== Rat mammary tumour primary cells: 3D spheroids versus 2D monolayer culture (1 to 194 of 389) ==

Primary cells isolated from DMBA-induced mammary tumours in female Wistar rats were grown either as flat monolayers or, for six days, as spheroids on agarose-coated low-attachment plates in the same medium. Under these conditions the spheroids lay down their own collagen-rich extracellular matrix. The comparison asks how three-dimensional growth reshapes the cells' protein content, particularly the matrix and its remodelling enzymes.

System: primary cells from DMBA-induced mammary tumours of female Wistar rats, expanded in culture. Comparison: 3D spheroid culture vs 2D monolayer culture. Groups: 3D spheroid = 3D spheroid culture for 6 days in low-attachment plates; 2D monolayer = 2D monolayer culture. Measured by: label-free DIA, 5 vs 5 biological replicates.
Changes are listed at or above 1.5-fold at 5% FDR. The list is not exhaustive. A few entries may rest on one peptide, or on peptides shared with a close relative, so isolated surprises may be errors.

Of 6550 proteins compared, 210 were higher and 179 lower in “3D spheroid” than in “2D monolayer”.

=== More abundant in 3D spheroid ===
  Vcan [Q9ERB4]	12-fold, 5/5 agree
  Fbln1 [A0A0G2JY81]	12-fold, 5/5 agree
  Efemp2 [A0A8I5Y8F2]	11-fold, 5/5 agree
  Tgfbi [D4A8G5]	9.6-fold, 5/5 agree
  Plin2 [Q5U2U5]	9.4-fold, 5/5 agree
  Actbl2 [D3ZRN3]	9.3-fold, 5/5 agree
  Spp1 [P08721]	8.5-fold, 5/5 agree
  Lgals3bp [O70513]	7.4-fold, 5/5 agree
  Krt8/Krt4 [Q10758]	7.1-fold, 5/5 agree
  Adgre5 [A0A0G2JSI4]	6.3-fold, 5/5 agree
  H3-3b [P84245]	6.1-fold, 5/5 agree
  Mmp1b [D3ZRZ2]	6-fold, 5/5 agree
  Htra1 [Q9QZK5]	6-fold, 5/5 agree
  Myh14 [F1LNF0]	5.9-fold, 5/5 agree
  H2ax [D3ZXP3]	5.8-fold, 5/5 agree
  Pcp4 [P63055]	5.7-fold, 5/5 agree
  H4c2 [P62804]	5.6-fold, 5/5 agree
  Lama4 [F1LTF8]	5.5-fold, 5/5 agree
  Alox15 [Q02759]	5.4-fold, 5/5 agree
  Tp53i11 [B3DMA0]	5-fold, 3/3 agree
  Vasn [D3ZAE6]	4.9-fold, 5/5 agree
  Nid2 [B5DFC9]	4.9-fold, 5/5 agree
  H2ac25/H2aj [Q00728]	4.8-fold, 5/5 agree
  Sdc1 [P26260]	4.6-fold, 5/5 agree
  CYP2J4 [Q9QXF7]	4.5-fold, 4/4 agree
  Cspg4 [Q00657]	4.3-fold, 5/5 agree
  Tdg [A0A096MK32]	4.1-fold, 5/5 agree
  Elf1 [G3V9V2]	3.9-fold, 5/5 agree
  Mmp2 [P33436]	3.8-fold, 5/5 agree
  Smim11 [A0A8I6A6D4]	3.8-fold, 5/5 agree
  Pxdn [A0A0G2JWB6]	3.8-fold, 5/5 agree
  Mmp19 [C0M4B0]	3.8-fold, 5/5 agree
  Clu [P05371]	3.7-fold, 5/5 agree
  Mmp3 [P03957]	3.7-fold, 5/5 agree
  Irf5 [A0A8I5YBA0]	3.7-fold, 2/2 agree
  Dbn1 [Q07266]	3.6-fold, 5/5 agree
  Shpk [Q3MID4]	3.5-fold, 3/3 agree
  Sema3f [D3ZGX9]	3.5-fold, 4/4 agree
  Sdcbp [Q9JI92]	3.5-fold, 5/5 agree
  Grn [P23785]	3.5-fold, 5/5 agree
  Metap2 [P38062]	3.4-fold, 5/5 agree
  Mmd [Q719N3]	3.4-fold, 5/5 agree
  Wnt5a [Q9QXQ7]	3.4-fold, 5/5 agree
  Zfand2a [Q5U2P3]	3.4-fold, 5/5 agree
  Neu1 [Q99PW3]	3.3-fold, 5/5 agree
  Fn1 [P04937]	3.3-fold, 5/5 agree
  Coro1c [A0A8I6ANC4]	3.2-fold, 5/5 agree
  Tfpi [Q02445]	3-fold, 5/5 agree
  Gpc1 [P35053]	3-fold, 5/5 agree
  Nos2 [Q06518]	2.9-fold, 5/5 agree
  Ptprf [Q64604]	2.9-fold, 5/5 agree
  Snrk [Q63553]	2.9-fold, 5/5 agree
  Hspg2 [A0A8I6ASH2]	2.9-fold, 5/5 agree
  Ttyh3 [A0A0G2K0W3]	2.9-fold, 5/5 agree
  Lpl [Q06000]	2.7-fold, 5/5 agree
  Ppm1h [Q5M821]	2.7-fold, 5/5 agree
  Sdc4 [P34901]	2.7-fold, 5/5 agree
  Olfml3 [B0BNI5]	2.6-fold, 5/5 agree
  Ctsb [P00787]	2.6-fold, 5/5 agree
  Hmga2 [O88791]	2.6-fold, 5/5 agree
  Sdc2 [P34900]	2.6-fold, 5/5 agree
  Slc26a2 [O70531]	2.5-fold, 5/5 agree
  Hk2 [P27881]	2.5-fold, 5/5 agree
  Pttg1ip [Q6P767]	2.5-fold, 5/5 agree
  Brix1 [Q4QQT6]	2.5-fold, 5/5 agree
  Slc38a2 [Q9JHE5]	2.5-fold, 5/5 agree
  Gba2 [Q5M868]	2.5-fold, 5/5 agree
  Sgsh [A0A8I5ZZ84]	2.4-fold, 5/5 agree
  Emilin1 [D3Z9E1]	2.4-fold, 5/5 agree
  Ssc5d [D3ZPK4]	2.4-fold, 5/5 agree
  Tcirg1 [A0A8I5ZND3]	2.4-fold, 5/5 agree
  Bri3 [Q5PPK1]	2.4-fold, 5/5 agree
  Cd63 [P28648]	2.3-fold, 5/5 agree
  Igsf3 [A0A0G2K7L2]	2.3-fold, 5/5 agree
  Mak16 [A0A8I6A0Z5]	2.3-fold, 5/5 agree
  Pgk2 [Q5XIV1]	2.3-fold, 5/5 agree
  Procr [Q4V8I1]	2.3-fold, 5/5 agree

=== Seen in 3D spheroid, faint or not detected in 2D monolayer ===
  Sdcbp2 [Q4KLN0]	5/5 replicates
  Tyw5 [D3ZY75]	5/5 replicates
  Mmp13 [P23097]	5/5 replicates
  PCOLCE2 [M0RD26]	4/5 replicates
  F13a1 [O08619]	5/5 replicates
  Ptx3 [D3ZT94]	5/5 replicates
  Macroh2a1 [Q02874]	5/5 replicates
  ENSRNOG00000068788 [A0A8I6A7K2]	5/5 replicates
  Megf10 [F1MAP4]	5/5 replicates
  Tmem132a [Q80WF4]	5/5 replicates
  Tubb2b [Q3KRE8]	5/5 replicates
  Ces1f [Q64573]	5/5 replicates
  Neo1 [P97603]	5/5 replicates
  Adamts7 [Q1EHB3]	5/5 replicates
  Ednrb [P21451]	5/5 replicates
  Agrn [P25304]	5/5 replicates
  Gdpgp1 [A0A8I5Y6P3]	5/5 replicates
  Bmp2 [P49001]	4/5 replicates
  Gpc6 [A0A096MJY1]	4/5 replicates

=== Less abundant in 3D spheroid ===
  Hspb7 [Q9QUK5]	10-fold, 2/2 agree
  Tagln [P31232]	8.8-fold, 5/5 agree
  Clybl [Q5I0K3]	5.5-fold, 2/2 agree
  Itga11 [F1LUU1]	4.8-fold, 5/5 agree
  Scand1 [D4A6K0]	4.8-fold, 2/2 agree
  Psat1 [A0A0G2K931]	3.3-fold, 5/5 agree
  Cryab [P23928]	3.2-fold, 5/5 agree
  Scd2 [Q6P7B9]	3.1-fold, 5/5 agree
  Cth [P18757]	3-fold, 5/5 agree
  Phgdh [O08651]	2.9-fold, 5/5 agree
  Pycr1 [D3ZXI0]	2.9-fold, 5/5 agree
  Glg1 [Q62638]	2.8-fold, 5/5 agree
  Crabp1 [P62966]	2.7-fold, 5/5 agree
  Myl9 [Q64122]	2.7-fold, 5/5 agree
  Ehd2 [Q4V8H8]	2.7-fold, 5/5 agree
  Tmem179b [A0A8I6AC18]	2.7-fold, 5/5 agree
  Slc7a1 [P30823]	2.7-fold, 5/5 agree
  Gchfr [P70552]	2.6-fold, 5/5 agree
  Cnn2 [D3ZRX9]	2.6-fold, 5/5 agree
  Ccn2 [Q9R1E9]	2.6-fold, 2/2 agree
  Susd2 [A0A0G2K0Q8]	2.5-fold, 4/4 agree
  C19h1orf198 [D3ZY47]	2.5-fold, 5/5 agree
  Dpt [B2RZ77]	2.5-fold, 5/5 agree
  ifitm3 [P26376]	2.4-fold, 5/5 agree
  Il1rn [P25086]	2.4-fold, 5/5 agree
  Otub2 [D3ZAR8]	2.4-fold, 4/4 agree
  Cfap418 [Q6AY71]	2.4-fold, 3/3 agree
  Pak1 [P35465]	2.4-fold, 5/5 agree
  Psph [Q5M819]	2.3-fold, 5/5 agree
  Fdps [P05369]	2.3-fold, 5/5 agree
  Amph [O08838]	2.3-fold, 5/5 agree
  Lrpap1 [Q99068]	2.3-fold, 5/5 agree
  Cavin3 [Q9Z1H9]	2.3-fold, 5/5 agree
  Acat2 [Q5XI22]	2.3-fold, 5/5 agree
  Fdx1 [P24483]	2.2-fold, 5/5 agree
  Col5a2 [F1LQ00]	2.2-fold, 5/5 agree
  Csrp1 [P47875]	2.2-fold, 5/5 agree
  Sesn2 [B2GUV6]	2.2-fold, 4/4 agree
  Tmem258b [D3ZS52]	2.2-fold, 5/5 agree
  Cavin1 [P85125]	2.2-fold, 5/5 agree
  Gpr176 [Q64017]	2.1-fold, 5/5 agree
  Akap12 [Q5QD51]	2.1-fold, 5/5 agree
  Mid1 [P82458]	2.1-fold, 4/4 agree
  Rras2 [Q5BJU0]	2.1-fold, 5/5 agree
  Nr2f2 [O09018]	2.1-fold, 4/4 agree
  Ahr [P41738]	2.1-fold, 5/5 agree
  Sncg [Q63544]	2.1-fold, 5/5 agree
  Pck2 [A0A8I6AH39]	2.1-fold, 5/5 agree
  Rbp1 [P02696]	2.1-fold, 2/2 agree
  Rab30 [A0A0G2JTT4]	2.1-fold, 5/5 agree
  Alkbh3 [Q5XIC8]	2.1-fold, 5/5 agree
  Rbms3 [A0A8I6GKY7]	2.1-fold, 4/4 agree
  Jph2 [Q2PS20]	2.1-fold, 5/5 agree
  Mvd [Q62967]	2.1-fold, 5/5 agree
  Asf1a [D3ZFM1]	2-fold, 5/5 agree
  Basp1 [Q05175]	2-fold, 5/5 agree
  Glt8d2 [A0A8I6AAY8]	2-fold, 5/5 agree
  Msrb3 [D4A650]	2-fold, 5/5 agree
  Itga6 [G3V667]	2-fold, 5/5 agree
  Ugt1a2 [P20720]	2-fold, 5/5 agree
  Jup/Ctnnb1 [Q6P0K8]	2-fold, 5/5 agree
  Hmgcs1 [P17425]	2-fold, 5/5 agree
  Inpp5a [D3ZZX1]	2-fold, 5/5 agree
  Aldh18a1 [A0A8I6AAN3]	2-fold, 5/5 agree
  Asns [P49088]	2-fold, 5/5 agree
  RGD1311744 [D4A1U8]	2-fold, 5/5 agree
  Cav1 [P41350]	2-fold, 5/5 agree
  Slc8a1 [Q01728]	1.9-fold, 5/5 agree
  Hsbp1 [Q8K3X8]	1.9-fold, 5/5 agree
  Dap [Q9QX67]	1.9-fold, 5/5 agree
  S100a6 [P05964]	1.9-fold, 5/5 agree
  Pea15 [Q5U318]	1.9-fold, 5/5 agree
  Fads1 [Q920R3]	1.9-fold, 5/5 agree
  Rcn3 [I6L9G5]	1.9-fold, 5/5 agree
  Phyhd1 [Q5BJP9]	1.9-fold, 5/5 agree
  Pdlim5 [Q62920]	1.9-fold, 5/5 agree
  Sgcb [D4A5E5]	1.9-fold, 5/5 agree

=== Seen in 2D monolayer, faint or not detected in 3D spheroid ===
  Casp4, Caspase 4 [E9PSM0]	4/5 replicates
  Gpm6b, Neuronal membrane glycoprotein M6-b [Q9JJK1]	5/5 replicates
  Tmem107, Transmembrane protein 107 [D3ZFW5]	5/5 replicates
  Gpx1, Glutathione peroxidase 1 [P04041]	5/5 replicates
  Pid1, Phosphotyrosine interaction domain containing 1 [A0A8I6A692]	5/5 replicates
  Fads2, Acyl-CoA 6-desaturase [Q9Z122]	5/5 replicates
  Ntm, Neurotrimin [Q62718]	4/5 replicates
  Cyp2u1, Cytochrome P450 2U1 [Q4V8D1]	5/5 replicates
  Haghl, Hydroxyacylglutathione hydrolase-like [D4A2F7]	4/5 replicates
  Cadm1, Cell adhesion molecule 1 [Q6AYP5]	5/5 replicates
  Stbd1, Starch-binding domain-containing protein 1 [Q5FVN1]	4/5 replicates
  Epha2, receptor protein-tyrosine kinase [D3ZBN3]	4/5 replicates
  Agap1, ArfGAP with GTPase domain, ankyrin repeat and PH domain 1 [A0A8I6AWZ3]	4/5 replicates
  Rem1, GTP-binding protein [Q4KLY1]	4/5 replicates
  Selenos, Selenoprotein S [Q8VHV8]	5/5 replicates
  Unc5b, Netrin receptor UNC5B [O08722]	4/5 replicates
  Lhfpl6, LHFPL tetraspan subfamily member 6 protein [Q5BJS2]	4/5 replicates
  Il10rb, Interleukin 10 receptor subunit beta [D3ZM36]	4/5 replicates
  Atp11b, Phospholipid-transporting ATPase [A0A8I6A6I4]	4/5 replicates
  Elovl6, Very long chain fatty acid elongase 6 [Q920L6]	5/5 replicates
  Cdc42ep3, CDC42 effector protein 3 [Q0VGK8]	4/5 replicates

Extracellular matrix proteins are prominent among the rises in spheroids: versican, fibulin-1, EFEMP2, TGFBI, laminin alpha-4 and nidogen-2. So are the matrix-degrading proteases MMP1b, MMP2 and HTRA1, and MMP13 was detected only in spheroids. On the other side, contractile proteins typical of cells spread on rigid plastic (transgelin, myosin light chain 9, calponin) and the serine synthesis enzymes PHGDH, PSAT1 and PSPH are lower in spheroids. Because the starting population is a mixture of tumour-derived cell types, some differences, such as the higher keratin 8, may partly reflect a shift in which cell types prevail in each format.